**Pseudomonas putida aapJ (General amino acid ABC transporter, periplasmic binding protein)**

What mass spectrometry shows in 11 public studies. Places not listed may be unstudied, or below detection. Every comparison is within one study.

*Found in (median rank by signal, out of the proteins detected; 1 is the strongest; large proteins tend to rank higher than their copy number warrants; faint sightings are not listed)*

- cultured cells [no. 310 of 1900 (10 studies, middle half 120 to 550)]

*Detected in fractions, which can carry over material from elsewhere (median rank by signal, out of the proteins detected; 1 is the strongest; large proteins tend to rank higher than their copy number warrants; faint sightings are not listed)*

- cultured cells, membranes [no. 330 of 2400 (1 study)]

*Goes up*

- engineered Pseudomonas putida KT2440 strain 2162 cells; fleQ deletion vs parent strain: 2.5x (n=4)
- engineered Pseudomonas putida KT2440 strain 2162 cells; gacA deletion vs parent strain: 17x (n=4)
- engineered Pseudomonas putida KT2440 strain grown in M9 minimal medium; p-coumarate added to D-alanine and L-malate vs D-alanine and L-malate alone: 6.1x (n=3)
- cells of engineered Pseudomonas putida KT2440 strains; evolved strain LSM1 vs parental strain JE3692, both in high sugar mixture medium: 7.8x (n=4)
- Pseudomonas putida KT2440 wild-type cells carrying plasmid pTE518; 1 g/L isoprenol vs glucose: 1.5x (n=2)
- Pseudomonas putida KT2440 wild-type cells carrying plasmid pTE518; 2 g/L isoprenol vs glucose: 2x (n=2)
- Pseudomonas putida KT2440 engineered strain 2595; 24 h vs 8 h in deepwell plates: 4.7x (n=3)
- Pseudomonas putida KT2440 engineered strain 2595; 48 h vs 8 h in deepwell plates: 6.1x (n=3)

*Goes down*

- membrane-enriched fraction of cultured Pseudomonas putida BIRD-1 ΔaepXVW mutant cells; 2-aminoethylphosphonate as sole phosphorus source vs low phosphate: 9.2x (n=3)
- engineered Pseudomonas putida KT2440 strain grown in M9 minimal medium; L-malate added to D-alanine vs D-alanine alone: 9.4x (n=3)
- Pseudomonas putida KT2440 strain HGL0500 cultured in M9 glucose medium; isoprenol vs no isoprenol: 1.5x (n=3)
- Pseudomonas putida KT2440 strain HGL0638 cultured in M9 glucose medium; isoprenol vs no isoprenol: 2.6x (n=3)
- Pseudomonas putida KT2440 strain HGL0640 cultured in M9 glucose medium; isoprenol vs no isoprenol: 5.1x (n=3)
- cells of engineered Pseudomonas putida KT2440 strains; high sugar mixture vs glucose minimal medium, evolved strain LSM1: 2.2x (n=4)